XP_017276584.1 – acyl-CoA-binding protein in Kryptolebias marmoratus

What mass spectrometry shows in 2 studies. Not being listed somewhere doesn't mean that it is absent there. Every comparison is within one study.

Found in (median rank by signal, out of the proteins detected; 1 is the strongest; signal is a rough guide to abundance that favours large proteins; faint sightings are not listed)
- liver	no. 130 of 800 (1 study)
- brain	no. 400 of 810 (1 study)
- forebrain	no. 500 of 1200 (1 study)